**MCF2L2 (Probable guanine nucleotide exchange factor MCF2L2), Homo sapiens [Q86YR7]**

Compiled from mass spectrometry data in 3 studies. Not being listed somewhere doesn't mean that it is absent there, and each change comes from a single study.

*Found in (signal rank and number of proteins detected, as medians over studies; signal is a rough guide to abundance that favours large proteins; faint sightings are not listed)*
- prefrontal cortex | no. 4500 of 8500 (1 study)

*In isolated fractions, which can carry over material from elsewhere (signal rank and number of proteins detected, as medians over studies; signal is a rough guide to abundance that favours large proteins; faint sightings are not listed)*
- T47D cells, mitochondria | no. 180 of 2100 (1 study)

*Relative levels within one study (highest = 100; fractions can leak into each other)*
- T47D cells mitochondria 100, MDA-MB-231 cells mitochondria 17, MCF-12F cells mitochondria 13

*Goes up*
- human Ff-I01 iPSCs differentiated into hepatocyte-like cells in 2D culture; day 4 of differentiation vs day 0 iPSCs: 3.3× (n=2)
- human Ff-I01 iPSCs differentiated into hepatocyte-like cells in 2D culture; day 7 of differentiation vs day 0 iPSCs: 5.1× (n=3)
- human Ff-I01 iPSCs differentiated into hepatocyte-like cells in 2D culture; day 9 of differentiation vs day 0 iPSCs: 3× (n=3)
- human Ff-I01 iPSCs differentiated into hepatocyte-like cells in 2D culture; day 11 of differentiation vs day 0 iPSCs: 2.4× (n=3)